## Homo sapiens VPS54 Vacuolar protein sorting-associated protein 54

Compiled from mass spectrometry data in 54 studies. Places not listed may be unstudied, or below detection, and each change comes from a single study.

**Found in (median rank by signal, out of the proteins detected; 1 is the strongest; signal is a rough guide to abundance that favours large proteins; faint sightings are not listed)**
* medulloblastoma | rank 1100 of 7200 (1 study)
* HepG2 cells | rank 2900 of 8200 (3 studies, 1800 to 4300)
* fibroblasts (Homo sapiens with Murine respirovirus) | rank 3400 of 7300 (1 study)
* fibroblasts | rank 3400 of 7300 (1 study)
* ovarian tumor | rank 4000 of 8900 (1 study)
* neutrophils | rank 3100 of 5000 (1 study)
* lentoid bodies | rank 4400 of 8700 (1 study)
* germinal vesicle oocytes | rank 3800 of 6000 (1 study)
* HEK293 cells | rank 5000 of 9800 (2 studies, 4000 to 6000)
* mesenchymal stem cells | rank 4000 of 6300 (1 study)
* pancreatic cancer cells | rank 4100 of 6300 (1 study)
* retinal pigment epithelium | rank 4400 of 7100 (1 study)
* 2-cell embryo | rank 4200 of 6100 (1 study)
* DLD-1 cells | rank 5000 of 8100 (2 studies, 3500 to 6400)
* colorectal cancer organoids | rank 4300 of 6200 (1 study)
* HEK293T cells | rank 5000 of 8100 (2 studies, 4900 to 5100)
* melanoma cells | rank 4900 of 7400 (1 study)
* HAP1 cells | rank 4900 of 7300 (2 studies, 4300 to 5500)
* Huh7 cells | rank 5900 of 10000 (2 studies, 5400 to 6400)
* IMR-90 cells | rank 5300 of 8100 (1 study)
* iPSC-derived cardiomyocytes | rank 5400 of 8600 (2 studies, 3200 to 7700)
* K562 cells | rank 5300 of 8200 (2 studies, 5100 to 5600)
* Jurkat cells | rank 5200 of 7700 (1 study)
* trophectoderm-like cells | rank 5500 of 8600 (1 study)
* PANC-1 cells | rank 5600 of 8600 (1 study)
* MM.1S cells | rank 5500 of 8300 (1 study)
* NCI-H929 cells | rank 5600 of 8500 (1 study)
* SU.86.86 cells | rank 5500 of 7900 (1 study)
* HMC3 cells | rank 5700 of 8200 (1 study)
* 1321N1 cells | rank 6700 of 11000 (1 study)
* SH-SY5Y cells | rank 6200 of 9400 (2 studies, 6000 to 6500)
* D283 Med cells | rank 6400 of 9600 (1 study)
* MDA-MB-468 cells | rank 6800 of 11000 (1 study)
* LS180 cells | rank 7100 of 11000 (1 study)
* SK-MEL-28 cells | rank 7200 of 11000 (1 study)
* HCT116 cells | rank 7500 of 11000 (1 study)

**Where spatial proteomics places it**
* cytosol, including cytoskeleton (UniProt gives Golgi and membrane) | U251 cells
* golgi apparatus | HEK293 cells

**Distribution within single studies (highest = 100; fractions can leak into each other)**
* pleura cancer cell lines 100, kidney cancer cell lines 67, liver cancer cell lines 67, skin cancer cell lines 62, down to bone cancer cell lines 41
* CAL-51 cells 100, HCC1419 cells 73, MDA-MB-157 cells 70, HCC1143 cells 67, down to T47D cells 46

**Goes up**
* SARS-CoV-2 infection (24 h) vs mock — human Calu-3 cells — 1.5x (n=3)
* embryoid body differentiation vs undifferentiated stem cells — embryoid bodies differentiated from human HS980 embryonic stem cells vs human HS980 embryonic stem cells — 1.6x (n=3)
* gefitinib-resistant HCC827/GR vs parental HCC827 — human HCC827 lung adenocarcinoma cells — 3.4x (n=3)
* induced hepatocytes vs iPSCs, both control — induced hepatocytes differentiated from human iPSCs in culture vs human induced pluripotent stem cells — 1.6x (n=5)
* day 1 vs day 0 of neuronal differentiation — H9 human embryonic stem cells differentiating into induced neurons by NGN2 induction — 1.3x (n=2)
* day 2 vs day 0 of neuronal differentiation — H9 human embryonic stem cells differentiating into induced neurons by NGN2 induction — 1.6x (n=2)
* day 4 vs day 0 of neuronal differentiation — H9 human embryonic stem cells differentiating into induced neurons by NGN2 induction — 1.9x (n=2)
* day 6 vs day 0 of neuronal differentiation — H9 human embryonic stem cells differentiating into induced neurons by NGN2 induction — 1.7x (n=2); this study has 3 more such comparisons
* day 14 of neuronal induction vs undifferentiated iPSCs — human iPSC-derived cells carrying doxycycline-inducible NGN2, cultured feeder-free — 1.7x (n=3)
* day 17 of differentiation vs day 0 — human induced pluripotent stem cells differentiated into keratinocytes in culture — 1.7x (n=5)
* day 3 of neuronal differentiation vs undifferentiated iPSCs — human KOLF2.1J iPSCs differentiated into neurons in culture — 1.8x (n=5)

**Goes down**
* 12 h after enzymatic dissociation vs undissociated monolayer — human induced pluripotent stem cell-derived retinal pigment epithelium monolayers — 1.4x (n=3)

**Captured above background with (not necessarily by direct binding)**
* Kir2.1 Δ314-315 mutant BioID vs transmembrane control BioID — BirA*-FLAG bait BioID streptavidin pull-downs from human Flp-In T-REx 293 cells — quantified only in Kir2.1 mutant (n=3)
* active ARL5B (Q70L) bait vs BioID2 alone — NeutrAvidin pull-downs of biotinylated proteins from human HEK293T cells expressing mitochondria-targeted BioID2 fusions — quantified only in ARL5B active (n=3)
* PSMA4-BirA* pull-down vs BirA* alone — streptavidin pull-downs from human HEK293T (Flp-In T-REx 293) cells with tetracycline-induced expression of the biotin ligase BirA*, grown with biotin — 4.2x (n=4)
* PSMC2-BirA* pull-down vs BirA* alone — streptavidin pull-downs from human HEK293T (Flp-In T-REx 293) cells with tetracycline-induced expression of the biotin ligase BirA*, grown with biotin — 82x (n=4)

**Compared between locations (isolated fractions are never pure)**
* nucleus vs cytosol, resting cells — Homo sapiens CD4+ T cells — 2.9x lower (n=3)

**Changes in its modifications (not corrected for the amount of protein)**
* S8 phosphorylation (Q9P1Q0): 10% serum (10 min) vs untreated — human BT-474 cells — 2.9x higher (n=4)
* S8 phosphorylation (Q9P1Q0): 10% serum (10 min) vs untreated — human cardiac myocytes (HCM) in culture — 1.6x higher (n=4)
* S8 phosphorylation (Q9P1Q0): 10% serum (10 min) vs untreated — human DLD-1 cells — 2.7x higher (n=4)
* S8 phosphorylation (Q9P1Q0): 10% serum (10 min) vs untreated — human HaCaT cells — 63x higher (n=4)
* S8 phosphorylation (Q9P1Q0): 10% serum (10 min) vs untreated — human HepG2 cells — 1.5x higher (n=4)
* S8 phosphorylation (Q9P1Q0): 10% serum (10 min) vs untreated — human ML-1 cells — 2.3x higher (n=4)